# Cer 37:1;O2

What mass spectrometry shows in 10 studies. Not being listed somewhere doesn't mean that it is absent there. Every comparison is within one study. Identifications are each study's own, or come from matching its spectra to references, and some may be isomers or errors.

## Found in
  blood plasma (Homo sapiens) — 3 studies
  basal ganglia (Mus musculus) — 2 studies
  cerebellum (Mus musculus) — 2 studies
  cerebral cortex (Mus musculus) — 2 studies
  hippocampus (Mus musculus) — 2 studies
  hypothalamus (Mus musculus) — 2 studies
  medulla (Mus musculus) — 2 studies
  midbrain (Mus musculus) — 2 studies
  olfactory bulb (Mus musculus) — 2 studies
  pons (Mus musculus) — 2 studies
  thalamus (Mus musculus) — 2 studies
  skeletal muscle (Danio rerio) — 1 study
  subcutaneous adipose tissue (Homo sapiens) — 1 study
  visceral adipose tissue (Homo sapiens) — 1 study
  22Rv1 cells (Homo sapiens) — 1 study
  umbilical cord blood plasma (Homo sapiens) — 1 study
  cord blood plasma (Homo sapiens) — 1 study
  frontal cortex (Homo sapiens) — 1 study
  RCC4 cells (Homo sapiens) — 1 study

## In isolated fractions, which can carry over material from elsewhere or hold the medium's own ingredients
  frontal cortex, extracellular vesicles (Homo sapiens) — 1 study

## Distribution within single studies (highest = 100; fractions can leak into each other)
  Mus musculus: hypothalamus 100, hippocampus 75, basal ganglia 75, cerebral cortex 70, down to cerebellum 41

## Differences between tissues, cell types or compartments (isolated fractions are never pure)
  cerebellum vs cerebral cortex [brain regions of 92-week-old wild-type C57BL/6N mice]: 2-fold lower (n=16)